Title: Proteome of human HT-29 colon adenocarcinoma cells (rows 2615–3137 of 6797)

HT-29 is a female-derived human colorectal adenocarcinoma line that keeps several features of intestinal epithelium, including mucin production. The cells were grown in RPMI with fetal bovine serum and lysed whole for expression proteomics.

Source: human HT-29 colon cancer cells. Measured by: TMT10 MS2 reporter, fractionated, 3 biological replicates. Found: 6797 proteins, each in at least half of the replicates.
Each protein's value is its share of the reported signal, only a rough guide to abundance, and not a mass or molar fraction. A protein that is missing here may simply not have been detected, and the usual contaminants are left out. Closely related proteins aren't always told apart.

symbol	amount (ppm)
TOM1	100
CPOX	100
SPRYD4	100
SMARCD2	100
MKLN1	100
CCDC9B	100
ARL8A	100
CSNK1A1/CSNK1A1L	100
ZGPAT	100
RBCK1	100
XPO7	100
IQGAP3	100
ZFYVE16	100
PHRF1	100
PRKRA	100
WDR48	100
SELENOF	100
ARAF	99
KANK1	99
MVD	99
GOLGA1	99
OCLN	99
SETD7	99
MACROD1	99
LAMB3	99
NIPSNAP1	99
CHD1L	99
DCAF7	99
EHD2	99
ANAPC7	99
EXOC7	99
WDR62	99
CFAP298	99
GNA11	99
ARMC10	98
METTL2A	98
ELP1	98
ICA1	98
DNAJC17	98
TBC1D5	98
SETDB1	98
RASA1	98
HELZ	98
POGZ	98
OSBPL10	98
CACUL1	98
SUPV3L1	98
CLSTN1	98
HNRNPLL	98
ACAD9	98
MCM3AP	98
CENPV	97
MPHOSPH6	97
ARHGAP45	97
RBM33	97
AURKA	97
USP3	97
PCBD1	97
CNPY2	97
LY75	97
FN3KRP	97
TDRD3	97
PDIA5	97
HGH1	97
INTS3	97
RANBP9	97
MARS2	97
ELOC	97
PPM1A	97
NCDN	97
DCAF13	96
ZNHIT6	96
TEX10	96
PCNT	96
CHMP5	96
SDHAF2	96
CTSB	96
PNP	96
TOPBP1	96
AKAP17A	96
PHF10	96
ACOX1	96
PPP2R2A	96
SH2D4A	96
CEP192	96
MGA	96
DBT	96
EMC8	96
UQCRQ	96
GORASP2	96
PLPBP	95
ASH2L	95
MTMR2	95
PSMG1	95
KCTD3	95
ZDHHC5	95
RPS29	95
ATP5F1E/ATP5F1EP2	95
LIN7C	95
HACL1	95
CDC42EP4	95
SRSF10	95
ACBD3	95
ARMC8	95
TPPP	95
NAA25	95
CMSS1	95
TXNDC17	95
SSR4	95
PPP4R3A	95
ISG20L2	95
MRPL13	95
TIMMDC1	95
ISOC1	95
LRRC1	94
GMPPA	94
CWC22	94
CZIB	94
TMX2	94
LSM14B	94
CSTF1	94
PALS1	94
STX3	94
EHMT1	94
STXBP4	94
MFN2	94
GMFB	94
GTF2E2	94
ADPGK	94
PYCR2	94
NUDCD1	94
KIF22	94
RBM5	94
TRNT1	94
ACOT11	94
SMAP	94
CTSC	94
ARPC3	94
PSMB1	94
BOLA2	94
ANAPC1	94
TFIP11	93
AP1M1	93
HEATR5B	93
TRIM24	93
CCDC12	93
STX18	93
SLC16A7	93
MYO5C	93
GBA1	93
TERF2	93
SLC4A7	93
BCR	93
AAMP	93
DNAJC1	93
ATP11B	93
ITCH	93
COG8	93
INTS12	92
DNAAF10	92
LRWD1	92
RNF2	92
CHCHD2/CHCHD2P9	92
SRC	92
NOL9	92
ABI1	92
CEBPB	92
MECR	92
PIR	92
NCLN	92
GALM	92
HEXA	92
ATP1B3	92
CMTR2	92
CIAO1	92
EXOSC1	92
OTUB1	92
CIB1	92
UBR2	92
PPP1R9B	92
UBE3C	92
RAF1	92
MRRF	92
MTHFD2	91
UBN1	91
CNOT11	91
RER1	91
PDE12	91
PAK1IP1	91
ATP6V1G1	91
ARIH2	91
TRIM41	91
NEDD1	91
KIF20A	91
PIK3R1	91
RSU1	91
DNMBP	91
SVIP	91
IFNGR1	91
LRG1	91
MRPL48	91
SUMO1	91
CNOT9	91
UBE4A	91
SYNJ2	91
OPLAH	91
PTPA	91
WDR36	91
RAB35	90
PSMD7	90
DPF2	90
RBBP5	90
METTL13	90
NAXE	90
FRMD8	90
ADISSP	90
ABCC3	90
NDUFB5	90
UBE2S	90
SPATS2	90
NEPRO	90
GNB1	90
N4BP1	90
PAAF1	90
BCKDHA	90
MLKL	90
CBX1	90
GMPR2	90
PPP1R12C	90
M6PR	90
COG5	90
PPM1B	90
RTCA	90
MAPK1	89
STX4	89
CTPS2	89
PANK4	89
PSMB2	89
SERPINB8	89
RIC8A	89
KIF1C	89
CSTB	89
MICALL1	89
MSH3	89
UEVLD	89
PALS2	89
AGAP3	89
SPG7	89
CTSH	89
DNAJB14	89
LPP	89
RFC2	89
TRIM21	88
ARL14EP	88
FAM32A	88
EFNB2	88
EIF2B5	88
TBC1D9B	88
GPALPP1	88
TRA2A	88
AP1G2	88
PREB	88
LZTS2	88
URB1	88
DAAM1	88
CHEK2	88
RUFY3	88
RAI1	88
SLAIN2	88
STARD7	88
RDH11	88
QTRT2	88
DHX57	87
PARVA	87
YAP1	87
SLC38A1	87
C1orf198	87
PDZD8	87
FUS	87
RPP38	87
IFFO2	87
HAUS3	87
TMTC3	87
SREK1	87
BBX	87
PDCL	87
FANCD2	87
AATF	87
RTN4	87
NUMB	87
TRIM26	87
KNSTRN	87
SPG21	87
PTER	87
HAUS5	87
FOXRED1	87
CNOT10	87
NDUFS3	87
DEF6	87
QSOX1	86
SF3A2	86
MARCKSL1	86
TUBG1/TUBG2	86
RHOA	86
NDUFA4	86
ANKRD28	86
PEA15	86
RIOK1	86
MAD2L1	86
SNRPD3	86
OGFOD1	86
PHAX	86
THUMPD3	86
RFC3	86
GATD1	86
CDKN2AIP	86
MMP15	86
FCF1	86
BMI1	86
PRPF18	86
YJU2	86
PEX14	86
LAMP1	86
KATNA1	86
RICTOR	86
CDC123	86
CKMT1A	86
KRI1	86
RNASEH2A	85
GOLM2	85
RPL9	85
GTPBP10	85
VPS26A	85
TSC22D1	85
RPL18	85
GALK2	85
MARK2	85
TM9SF2	85
RFC5	85
TNFAIP8	85
SQSTM1	85
PPP1R7	85
LCLAT1	85
OTUD6B	85
ROR1	85
GNAI2	85
GAN	84
STAT6	84
CTBP2	84
MAN2A1	84
FRAS1	84
MLF2	84
VPS13D	84
SRA1	84
RDH13	84
LZIC	84
ATR	84
CASZ1	84
KIF18A	84
UBE2V2	84
TMT1B	84
TRIP4	84
TYMS	84
PRKACA	84
MRPL41	84
TIMM9	84
TRIM56	84
DERA	84
RTKN	84
GMEB2	84
FERMT1	84
UVRAG	84
ATP6AP2	84
ZHX2	84
BRD7	84
TNS4	83
RPL22	83
POLDIP2	83
RNASEH2B	83
ALAS1	83
MAPK3	83
SPCS2	83
EIF2D	83
CAPN7	83
INPPL1	83
USP25	83
VRK1	83
USP28	83
FDXR	83
HMGN3	83
BRCA2	83
TJP3	83
MAGT1	83
ZNF592	83
PHACTR4	83
TRAFD1	83
LRRC42	83
SIPA1L1	83
SLC19A1	83
SH3BGRL	83
LSM4	83
TMCO1	83
PLCG1	83
BAG3	83
INPP1	83
ERAP1	83
ING1	83
VPS13A	82
MRPL2	82
IFT140	82
COG7	82
CCDC59	82
FUNDC2	82
SMAP2	82
NDUFS8	82
TOR1AIP2	82
SEC23A	82
MCCC1	82
B2M	82
ACOT9	82
NCOA2	82
ACSS1	82
TOR4A	82
MRPL50	82
HOOK2	82
COASY	82
NOP10	82
B3GAT3	82
REEP5	81
ATG4B	81
ABT1	81
EPHA1	81
UBXN6	81
TNIK	81
CASP7	81
MRPS26	81
ARHGAP21	81
PCMT1	81
ORC6	81
FIGNL1	81
PRELID1	81
IGF1R	81
CSNK2B	81
IFT81	81
DCTN3	81
CGAS	81
RAVER2	81
SNRPB2	81
TACC2	81
MAP3K7	81
DNTTIP1	81
CAVIN1	81
SMARCB1	81
DCUN1D5	81
ARL6IP4	81
UTP11	81
SAPCD2	81
PDRG1	81
TAF5	81
ARHGDIB	81
PRMT3	81
PELP1	80
WDR55	80
HINT1	80
ENOPH1	80
NF1	80
SMYD2	80
ADAM15	80
MAP4K4	80
EDRF1	80
SAAL1	80
GOPC	80
HARS2	80
ANKRD50	80
SEC61A1	80
MGAT5	80
UBFD1	80
STT3B	80
DDX31	80
NDUFS2	80
NUSAP1	80
TDRD7	80
CLCC1	80
MCU	80
ACTR10	80
UGT8	80
SLC25A15	80
RAP1GDS1	80
SLC27A4	80
GGPS1	79
NUP35	79
EED	79
PPCS	79
PPIP5K2	79
PPIL1	79
PGLS	79
DCTN4	79
UBL5	79
SMARCD1	79
QRSL1	79
GFM2	79
PAIP1	79
CEP350	79
RALGAPB	79
RSBN1	79
MTMR14	79
VPS33A	79
MRPL21	79
TOE1	79
EIF1	79
LYRM7	79
SIN3B	79
UQCRFS1/UQCRFS1P1	79
UBASH3B	79
ZC3HC1	79
PBXIP1	79
GAR1	79
LIMCH1	79
EFL1	79
SMN1	79
MAP1S	78
TSPYL1	78
SLC27A2	78